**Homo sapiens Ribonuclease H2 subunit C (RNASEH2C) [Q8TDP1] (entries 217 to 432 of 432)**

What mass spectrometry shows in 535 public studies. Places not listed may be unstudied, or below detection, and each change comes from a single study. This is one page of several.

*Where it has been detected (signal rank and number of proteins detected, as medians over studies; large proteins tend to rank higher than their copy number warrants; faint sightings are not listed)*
- embryonic stem cells; no. 3500 of 6900 (3 studies, 2700 to 3600)
- SU.86.86 cells; no. 3700 of 7900 (1 study)
- H441 cells; no. 3700 of 7700 (2 studies, 3300 to 4000)
- A375R cells; no. 3200 of 5600 (1 study)
- naive T cells; no. 3100 of 5400 (1 study)
- BeWo b30 cells; no. 2700 of 4000 (1 study)
- IGROV1 cells; no. 3000 of 5200 (1 study)
- SK-MEL-2 cells; no. 3500 of 6600 (1 study)
- transplanted colon organoids; no. 3000 of 4700 (1 study)
- bone marrow plasma cells; no. 3000 of 4900 (2 studies, 2600 to 3500)
- RPTEC/TERT1 cells; no. 2700 of 4000 (1 study)
- kidney endothelial cells; no. 4000 of 8500 (1 study)
- Huh7 cells; no. 3800 of 7700 (6 studies, 1000 to 5800)
- CD4+ CAR-T cells; no. 3100 of 5100 (1 study)
- aortic endothelial cells; no. 4000 of 8600 (1 study)
- MFM223 and MDA-MB-231 cells; no. 3600 of 6900 (1 study)
- TT cells; no. 4000 of 8100 (1 study)
- pancreas; no. 3500 of 6200 (3 studies, 2300 to 4400)
- U-87 MG cells; no. 3900 of 7900 (2 studies, 3100 to 4700)
- neural progenitor cells; no. 3800 of 7300 (3 studies, 3600 to 5000)
- NT2-D1 cells; no. 3100 of 4800 (1 study)
- lung endothelial cells; no. 4100 of 8500 (1 study)
- SW1990 cells; no. 3700 of 7000 (1 study)
- Hs 578T cells; no. 3300 of 5500 (1 study)
- DAOY cells; no. 3400 of 5900 (2 studies, 2200 to 4700)
- LS180 cells; no. 4700 of 11000 (1 study)
- A549-hACE2 cells (Homo sapiens with Severe acute respiratory syndrome coronavirus 2); no. 3700 of 6700 (1 study)
- A549-hACE2 cells; no. 3700 of 6700 (1 study)
- A549 cells (Homo sapiens with Human adenovirus C serotype 5); no. 3400 of 5600 (1 study)
- RKO cells; no. 3700 of 6600 (4 studies, 2700 to 3800)
- SK-MEL-147 cells; no. 4100 of 8000 (1 study)
- dental pulp stem cells; no. 3000 of 4400 (1 study)
- VCaP cells; no. 3900 of 7100 (1 study)
- MDA-MB-231 cells; no. 3700 of 6400 (12 studies, middle half 3300 to 4000)
- KYSE-270 cells; no. 4200 of 8300 (1 study)
- DU145 cells; no. 3600 of 6200 (2 studies, 3400 to 3900)
- monocyte-derived macrophages; no. 3500 of 5800 (3 studies, 3200 to 4300)
- iPSC-derived dopaminergic neurons; no. 4400 of 8800 (1 study)
- PC-3 cells; no. 4000 of 7500 (5 studies, 1900 to 4600)
- BJ-5ta cells; no. 3700 of 6400 (1 study)
- OECM-1 cells; no. 3800 of 6700 (1 study)
- T-ALL cells; no. 4000 of 7500 (1 study)
- MD55A3 cells; no. 4100 of 7700 (1 study)
- HCT116 cells; no. 4000 of 7200 (7 studies, 3100 to 5700)
- tonsil; no. 3300 of 5000 (1 study)
- telencephalic organoids; no. 3600 of 5900 (1 study)
- PNT1A cells; no. 3500 of 5300 (1 study)
- AsPC-1 cells; no. 3900 of 6700 (1 study)
- H4 cells; no. 3400 of 5100 (1 study)
- skin tumor; no. 3800 of 6500 (1 study)
- colorectal cancer organoids; no. 3800 of 6400 (1 study)
- BE(2)-C cells; no. 4100 of 7400 (1 study)
- T47D cells; no. 3700 of 5900 (1 study)
- HPNE cells; no. 3400 of 4900 (1 study)
- endothelial colony forming cells; no. 4400 of 8300 (1 study)
- GAMG cells; no. 4000 of 7000 (2 studies, 3700 to 4400)
- cerebral organoids; no. 4100 of 7200 (2 studies, 3400 to 4800)
- lung; no. 4800 of 9800 (2 studies, 4300 to 5300)
- SD-1 cells; no. 3700 of 5700 (1 study)
- Ewing sarcoma cells; no. 4200 of 7300 (1 study)
- Hep3B2.1-7 cells; no. 4000 of 6600 (1 study)
- cardiac endothelial cells; no. 4500 of 8400 (1 study)
- fibroblasts (Homo sapiens with human cytomegalovirus); no. 4000 of 6600 (1 study)
- brain microvascular endothelial cells; no. 4000 of 6500 (2 studies, 3600 to 4400)
- mesenchymal stem cells; no. 4300 of 7500 (1 study)
- BLM cells; no. 4300 of 7700 (1 study)
- pluripotent stem cells; no. 3700 of 5600 (1 study)
- ARPE-19 cells; no. 4000 of 6600 (2 studies, 2900 to 5100)
- SET-2 cells; no. 3800 of 5900 (1 study)
- HUVEC; no. 4700 of 8900 (2 studies, 4000 to 5400)
- pericytes (Homo sapiens with Severe acute respiratory syndrome coronavirus 2); no. 4000 of 6500 (1 study)
- OE33 cells; no. 3700 of 5500 (1 study)
- AC16 cells; no. 4100 of 6500 (2 studies, 3700 to 4400)
- MDA-MB-468 cells; no. 5200 of 11000 (1 study)
- KM12 cells; no. 4200 of 6700 (1 study)
- HT-1080 cells; no. 4700 of 8500 (2 studies, 4200 to 5200)
- LM2 cells; no. 4400 of 7400 (1 study)
- A431 cells; no. 4600 of 7900 (3 studies, 2600 to 4700)
- A549 cells (Homo sapiens with Influenza A virus); no. 4400 of 7300 (2 studies, 3200 to 5700)
- pericytes (Homo sapiens with Human immunodeficiency virus 1 with Severe acute respiratory syndrome coronavirus 2); no. 4200 of 6500 (1 study)
- liver endothelial cells; no. 4800 of 8400 (1 study)
- HUVEC-CS cells; no. 4000 of 5900 (1 study)
- 293T cells (Homo sapiens with Severe acute respiratory syndrome coronavirus 2); no. 4600 of 7600 (1 study)
- HFFF-TERT fibroblasts (Homo sapiens with human cytomegalovirus); no. 4000 of 5800 (1 study)
- liver metastasis; no. 4400 of 7000 (1 study)
- TIG-3 cells; no. 4400 of 6700 (1 study)
- iPSC-derived midbrain progenitor cells; no. 4400 of 6700 (1 study)
- ovarian tumor; no. 4800 of 8100 (2 studies, 4500 to 5200)
- colon goblet cells; no. 4400 of 6800 (1 study)
- cervical squamous cell carcinoma cells; no. 4300 of 6300 (1 study)
- embryoid bodies; no. 5300 of 9500 (1 study)
- 293T cells; no. 4700 of 7600 (1 study)
- microglia; no. 4600 of 7200 (1 study)
- NCI-H2030 cells; no. 5000 of 7900 (1 study)
- LPS141 cells; no. 5100 of 8200 (1 study)
- pericytes; no. 4500 of 6500 (1 study)
- MCF10A cells; no. 5100 of 8300 (2 studies, 4800 to 5500)
- WM239A cells; no. 4800 of 7200 (1 study)
- blood outgrowth endothelial cells; no. 5200 of 8300 (1 study)
- BT-549 cells; no. 4900 of 7500 (1 study)
- D283 Med cells; no. 5500 of 9600 (1 study)
- gastric cancer cell lines; no. 5000 of 7500 (1 study)
- Calu-3 cells (Homo sapiens with Severe acute respiratory syndrome coronavirus 2); no. 5000 of 7500 (2 studies, 5000 to 5100)
- OV81.2 cells; no. 5000 of 7200 (1 study)
- lentoid bodies; no. 5500 of 8700 (1 study)
- NCI-H1975 cells; no. 5300 of 7900 (1 study)
- cholangiocytes; no. 5100 of 7500 (1 study)
- pancreatic tumor; no. 5200 of 7600 (1 study)
- SNU-C5 cells; no. 5400 of 8000 (1 study)
- Huh7 cells (Homo sapiens with Severe acute respiratory syndrome coronavirus 2); no. 5300 of 7600 (1 study)
- SNU-C5 cells (Homo sapiens with Escherichia coli); no. 5800 of 9100 (1 study)
- head and neck squamous cell carcinoma tumor; no. 5900 of 9200 (1 study)
- SK-MEL-28 cells; no. 6400 of 11000 (1 study)
- MAST109 cells; no. 6000 of 8700 (1 study)

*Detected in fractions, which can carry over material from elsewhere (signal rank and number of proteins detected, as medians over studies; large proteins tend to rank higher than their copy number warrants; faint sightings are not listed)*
- HEK293F cells, sucrose cushion pellet; no. 510 of 2000 (1 study)
- Jurkat cells, extracellular vesicles; no. 780 of 3600 (1 study)
- IMR-90 cells, soluble fraction; no. 1300 of 7100 (1 study)

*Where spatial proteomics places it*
- nucleus; NCI-H1568 cells, NCI-H1975 cells, NCI-H2009 cells
- cytosol (UniProt gives nucleus); SGBS preadipocytes, A549 cells

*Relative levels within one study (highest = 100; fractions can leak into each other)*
- haematopoietic and lymphoid cancer cell lines 100, large intestine cancer cell lines 37, skin cancer cell lines 34, esophagus cancer cell lines 34, down to pleura cancer cell lines 16
- SQ20B cells 100, JSQ-3 cells 17, SCC61 cells 13
- ML-2 cells 100, MM1 cells 89, THP-1 cells 86, OCI-AML5 cells 81, down to SET-2 cells 17
- COR-L24 cells 100, TT cells 59, SU.86.86 cells 59, KYSE-270 cells 40
- medial ganglionic eminence 100, lateral ganglionic eminence 59, dorsal subventricular zone 47
- Jurkat cells 100, HEK293T cells 29, SK-N-AS cells 18, CAL-33 cells 17
- SNU-387 cells 100, Huh7 cells 74, HLE cells 64, HepG2 cells 59, down to Hep3B cells 29
- Jurkat cells 100, K562 cells 33, SK-MEL-147 cells 29, BLM cells 24, down to NCI-H1975 cells 15
- HPAC cells 100, MIA PaCa-2 cells 73, SW1990 cells 67, AsPC-1 cells 61, down to Panc 10.05 cells 27
- Jurkat cells 100, HEK293 cells 42, K562 cells 39, GAMG cells 18, down to HepG2 cells 3
- NOMO-1 cells 100, MOLM-16 cells 45, K562 cells 18

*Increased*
- human ASC/TERT1 adipose-derived mesenchymal stem cells carrying a control shRNA vector | osteogenic induction for 14 days vs growth medium (day 0), control shRNA cells | 2.1× (n=3)
- human Calu-3 cells | SARS-CoV-2 infection (24 h) vs mock | 1.4× (n=3)
- human HAP1 cells | IFNα2a vs untreated, in USP18 knockout | 2.6× (n=3)
- crude chromatin fraction of human HEK293 cells | heat shock vs control | 4.7× (n=3)
- crude chromatin fraction of human HEK293 cells | heat shock followed by recovery vs control | 3.3× (n=3)
- hepatic progenitor cells (day 9 of differentiation) derived from human embryonic stem cells | HNF4A DNA-binding domain deletion vs wild type, at day 9 | 1.7× (n=4)
- H9 human embryonic stem cells differentiating into induced neurons by NGN2 induction | day 2 vs day 0 of neuronal differentiation | 1.3× (n=2)
- H9 human embryonic stem cells differentiating into induced neurons by NGN2 induction | day 4 vs day 0 of neuronal differentiation | 1.3× (n=2)
- H9 human embryonic stem cells differentiating into induced neurons by NGN2 induction | day 6 vs day 0 of neuronal differentiation | 1.3× (n=2)
- day-12 induced neurons derived from human H9 embryonic stem cells | ATG12 knockout vs wild type | 1.8× (n=3)
- human induced pluripotent stem cells 201B7 vs human dermal fibroblasts HDF1388 in culture | iPSC 201B7 vs parental dermal fibroblasts | 3.3× (n=3)
- human NGN3-inducible iPSC-derived neurons (NGN3m line) differentiated in culture | day 3 vs day 0 of doxycycline-induced NGN3 differentiation | 1.7× (n=3)
- human K029A melanoma cells | chronic BRAF-inhibitor resistant vs parental, both DMSO-treated | 1.6× (n=3)
- human LNCaP prostate cancer cells vs human RWPE-1 benign prostate epithelial cells | LNCaP prostate cancer cells vs benign RWPE-1 cells, both in MEM | 1.6× (n=3)
- human MCF-7 breast cancer cells FACS-sorted from 3D spheroids | co-culture with neural progenitor cells vs spheroids alone | 1.4× (n=4)
- human PaTu-8902 pancreatic cancer cells | 5 uM brequinar (7 days) vs DMSO | 1.9× (n=3)
- human RD embryonal rhabdomyosarcoma cells | STAU1 knockdown vs control | 2.9× (n=3)
- formalin-fixed paraffin-embedded soft tissue sarcoma tumours from patients | leiomyosarcoma vs undifferentiated pleomorphic sarcoma | 1.8× (n=10)
- human SUM159 breast cancer cells | MZ1-resistant vs parental | 1.6× (n=4)

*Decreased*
- human 22Rv1 prostate cancer cells | PeS-9 (4 µM, 48 h) vs DMSO vehicle | 1.8× (n=3)
- human A375 melanoma cells | CR-1-31-B (10 nM, 36 h) vs DMSO | 1.7× (n=4)
- human A549 cells | NS1 G184R vs NS1 G184 virus (dsRNA-binding mutant, F103/M106 background) | quantified only in dsRBD mutant FM G184 (n=6)
- human A549 lung adenocarcinoma cells | bleomycin (60 ug/mL, 72 h) vs DMSO control | 2.4× (n=5)
- human A549 lung adenocarcinoma cells | dexamethasone (1 µM, 48 h) vs untreated | 1.5× (n=4)
- human pluripotent stem cell-derived cardiac organoids (DM-matured) with corrected DSP gene | INCB054329 vs vehicle in DSP-corrected organoids | 1.8× (n=4)
- 10-week cortical organoids differentiated from human induced pluripotent stem cells vs human induced pluripotent stem cells (UCLiOO017-A-1 line) | cortical organoids (IDMA medium) vs undifferentiated iPSCs | 2× (n=3)
- 10-week cortical organoids differentiated from human induced pluripotent stem cells vs human induced pluripotent stem cells (UCLiOO017-A-1 line) | cortical organoids (BrainPhys medium) vs undifferentiated iPSCs | 2.2× (n=3)
- human Daoy medulloblastoma cells | LIN28B siRNA vs non-targeting control siRNA | 1.5× (n=3)
- human HEK293T cells | MG132 vs DMSO in cysteine-free medium | 1.7× (n=4)
- CD34-positive hematopoietic stem cells from mobilized peripheral blood of healthy donors, expanded in vitro | 14 days on 3D PDMS scaffolds vs day 0 | 1.5× (n=4)
- NP-40-soluble fraction of human IMR90 lung fibroblasts | replicative senescent vs proliferative | 1.8× (n=4)
- NP-40-soluble fraction of human IMR90 lung fibroblasts | replicative senescent vs proliferative, both ATP-supplemented | 1.7× (n=4)
- total lysate of human IMR90 lung fibroblasts | replicative senescent vs proliferative | 1.7× (n=4)
- proliferative early-passage human IMR90 lung fibroblasts | Inflachromene (5 days) vs untreated | 2.6× (n=3)
- proliferative early-passage human IMR90 lung fibroblasts | serum starvation (0.01% FBS, 1 day) vs complete medium | 2.1× (n=3)
- induced hepatocytes differentiated from human iPSCs in culture vs human induced pluripotent stem cells | induced hepatocytes vs iPSCs, both control | quantified only in iPSC control (n=5)
- human iPSC-derived cells carrying doxycycline-inducible NGN2, cultured feeder-free | day 7 of neuronal induction vs undifferentiated iPSCs | quantified only in iPSC (n=3)
- human iPSC-derived cells carrying doxycycline-inducible NGN2, cultured feeder-free | day 14 of neuronal induction vs undifferentiated iPSCs | 6.2× (n=3)
- decellularized extracellular matrix deposited by iPSC-derived cardiac fibroblasts | pro-fibrotic conditions (no bFGF, higher seeding density) vs control (bFGF) | quantified only in Control (n=3)
- human iPSC-derived cardiomyocytes | day 60 vs day 5 of maturation, cTnC D65A mutant | 4.4× (n=3)
- human induced pluripotent stem cells differentiated into keratinocytes in culture | day 17 of differentiation vs day 0 | 2.1× (n=5)
- human KOLF2.1J iPSCs differentiated into neurons in culture | day 7 of neuronal differentiation vs undifferentiated iPSCs | 3.5× (n=5)
- human KOLF2.1J iPSCs differentiated into neurons in culture | day 10 of neuronal differentiation vs undifferentiated iPSCs | 4.8× (n=5)
- human KOLF2.1J iPSCs differentiated into neurons in culture | day 14 of neuronal differentiation vs undifferentiated iPSCs | 23× (n=5)
- human KOLF2.1J iPSCs differentiated into neurons in culture | day 21 of neuronal differentiation vs undifferentiated iPSCs | 5.5× (n=5)
- human KOLF2.1J iPSCs differentiated into neurons in culture | day 28 of neuronal differentiation vs undifferentiated iPSCs | 23× (n=5)
- human NGN3-inducible iPSC-derived neurons (NGN3m line) differentiated in culture | day 5 vs day 0 of doxycycline-induced NGN3 differentiation | quantified only in Day 0 (n=3)
- human NGN3-inducible iPSC-derived neurons (NGN3m line) differentiated in culture | day 5 vs day 3 of doxycycline-induced NGN3 differentiation | quantified only in Day 3 (n=3)
- human Ff-I01 iPSCs differentiated into hepatocyte-like cells in 2D culture | day 4 of differentiation vs day 0 iPSCs | 1.7× (n=2)
- human Ff-I01 iPSCs differentiated into hepatocyte-like cells in 2D culture | day 7 of differentiation vs day 0 iPSCs | 2.7× (n=3)
- human Ff-I01 iPSCs differentiated into hepatocyte-like cells in 2D culture | day 9 of differentiation vs day 0 iPSCs | 2.4× (n=3)
- human Ff-I01 iPSCs differentiated into hepatocyte-like cells in 2D culture | day 11 of differentiation vs day 0 iPSCs | 2.1× (n=3); this study has 3 more such comparisons
- human jejunal enteroids derived from adult stem cells | apical-out suspension culture vs Matrigel culture, both in differentiation medium for 6 days | 7.5× (n=4)
- human LNCaP cells grown in charcoal-stripped serum medium | 10 nM R1881 vs ethanol vehicle | 2.6× (n=3)
- human MCF7 breast cancer cells | long-term estrogen-deprived (LTED) vs parental, both serum-starved and unstimulated | 1.7× (n=3)
- human MCF7 breast cancer cells | long-term estrogen-deprived (LTED) cells in their own estrogen-free medium vs parental cells in normal medium | 1.7× (n=3)
- human MDA-MB-231 breast cancer cells | palbociclib (7 days) vs DMSO, in serum-containing medium | 2.8× (n=2)
- human MDA-MB-231 breast cancer cells | palbociclib (7 days) vs DMSO, serum-free medium for the last 24 h | 2.4× (n=3)
- human OMM2.5 uveal melanoma cells expressing Cas9 with a doxycycline-inducible CDS2 sgRNA | doxycycline-induced CDS2 knockout vs DMSO vehicle | 1.4× (n=3)
- pancreatic cells differentiated in vitro from human embryonic stem cell line HUES8 | day 59 duct-like organoids vs day 13 pancreatic progenitors | 1.8× (n=3)
- human PC3 prostate cancer cells vs human RWPE-1 benign prostate epithelial cells | PC3 prostate cancer cells vs benign RWPE-1 cells, both in MEM | 1.7× (n=3)
- human ReNcell neural stem cells differentiated into neurons | day 8 vs day 0 of neuronal induction, 2D culture | 2.5× (n=2)
- human ReNcell neural stem cells differentiated into neurons | day 18 vs day 0 of neuronal induction, 2D culture | 2.8× (n=2)
- human ReNcell neural stem cells differentiated into neurons | day 3 vs day 0 of neuronal induction, 3D culture | 1.9× (n=2)
- human ReNcell neural stem cells differentiated into neurons | day 8 vs day 0 of neuronal induction, 3D culture | 2× (n=2)
- human ReNcell neural stem cells differentiated into neurons | day 18 vs day 0 of neuronal induction, 3D culture | 2.2× (n=2)
- human SH-SY5Y neuroblastoma cells | FT671 vs DMSO, undifferentiated | 2.1× (n=3)
- human SH-SY5Y neuroblastoma cells | retinoic acid in 10% FBS for 6 days vs undifferentiated | 1.5× (n=3)
- human SH-SY5Y neuroblastoma cells | retinoic acid then retinoic acid plus TPA in 10% FBS for 6 days vs undifferentiated | 1.7× (n=3)
- human SH-SY5Y neuroblastoma cells | differentiation for 10 days vs undifferentiated, wild type | 1.7× (n=3)
- human THP-1 cells | Semliki Forest virus infection vs mock | 1.7× (n=4)
- human THP-1 leukemia cells | ERAP1 inhibitor compound 3 (10 µM, 6 days) vs DMSO control | 2.2× (n=3)
- PMA-differentiated human THP-1 macrophages vs human THP-1 cells | PMA-differentiated M0 macrophages vs undifferentiated THP-1 monocytes | 5.8× (n=3)
- human WaGa Merkel cell carcinoma cells | TA shRNA knockdown vs no knockdown, both with doxycycline for 9 days | 1.6× (n=3)

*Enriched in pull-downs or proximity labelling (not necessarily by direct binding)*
- pull-downs with recombinant AMP-Rlig1 from lysates of human HEK293 Rlig1-knockout cells vs pull-downs with beads alone from lysates of human HEK293 Rlig1-knockout cells | AMP-Rlig1 pull-down vs bead control, unstressed cells | 6.3× (n=3)
- streptavidin-bead pull-downs from human HEK293T cell lysate | nucleosome pull-down vs empty beads | quantified only in nucleosome (n=3)
- anti-MFN2 immunoprecipitations from human MShef11 embryonic stem cells vs anti-IgG control immunoprecipitations from human MShef11 embryonic stem cells | MFN2 pull-down vs IgG control pull-down, in wild-type cells | quantified only in WT MFN2 IP (n=3)

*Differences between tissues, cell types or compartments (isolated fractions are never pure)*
- Homo sapiens CD4+ T cells | nucleus vs cytosol, resting cells | 3.4× lower (n=3)
- Homo sapiens CD4+ T cells | membrane/organelle fraction vs cytosol, resting cells | 1.6× lower (n=3)
- Homo sapiens | immortalized HCMEC/D3 cells vs primary HBMVEC | 1.7× higher (n=3)
- Homo sapiens | hiPS cells vs HEK293 cells, both carrying inducible KRAB-dCas9 | 1.6× lower (n=3)
- Homo sapiens | PC3 vs 22RV1 cells, both vehicle controls in full medium | 1.6× lower (n=2)

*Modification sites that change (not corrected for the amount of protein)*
- S102 phosphorylation (Q8TDP1): human DLD-1 cells | 10% serum (10 min) vs untreated | 3.6× higher (n=4)
- S102 phosphorylation (Q8TDP1): human SU-DHL-4 cells | additional 10% serum (10 min) vs untreated | 42× higher (n=4)
- S102 and/or T104 phosphorylation (Q8TDP1): differentiated human SGBS adipocytes at day 12 | 2 µM rosiglitazone vs solvent control | 3.5× higher (n=4)
- S3 phosphorylation (Q8TDP1): human RPE1 epithelial cells | DYRK1B-SFB overexpression (doxycycline, 36 h) vs DYRK1B control line | 1.4× lower (n=2)